Cer 36:2;O2

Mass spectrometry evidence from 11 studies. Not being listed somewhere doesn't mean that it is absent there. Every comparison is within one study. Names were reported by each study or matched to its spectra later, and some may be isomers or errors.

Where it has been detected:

- blood plasma (Homo sapiens)	3 studies
- tongue (Homo sapiens)	1 study
- 22Rv1 cells (Homo sapiens)	1 study
- BE(2) cells (Homo sapiens)	1 study
- CHLA-122 cells (Homo sapiens)	1 study
- CHLA-15 cells (Homo sapiens)	1 study
- umbilical cord blood plasma (Homo sapiens)	1 study
- cord blood plasma (Homo sapiens)	1 study
- MIA PaCa-2 cells (Homo sapiens)	1 study
- frontal cortex (Homo sapiens)	1 study
- liver (Mus musculus)	1 study
- liver tumor (Mus musculus)	1 study
- hippocampus (Rattus norvegicus)	1 study
- gastrocnemius muscle (Rattus norvegicus)	1 study
- white adipose tissue (Rattus norvegicus)	1 study
- cultured cells (Trypanosoma brucei brucei)	1 study

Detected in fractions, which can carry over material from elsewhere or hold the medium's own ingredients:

- frontal cortex, extracellular vesicles (Homo sapiens)	1 study

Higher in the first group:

- MMV688776 (0.5 µM, 5 h) vs DMSO — cultured bloodstream-form Trypanosoma brucei brucei strain 427 cells — 1.7x (n=3)
- MMV688796 (0.5 µM, 5 h) vs DMSO — cultured bloodstream-form Trypanosoma brucei brucei strain 427 cells — 1.9x (n=3)
- MMV688797 (0.5 µM, 5 h) vs DMSO — cultured bloodstream-form Trypanosoma brucei brucei strain 427 cells — 1.8x (n=4)
- MMV688958 (0.5 µM, 5 h) vs DMSO — cultured bloodstream-form Trypanosoma brucei brucei strain 427 cells — 1.8x (n=4)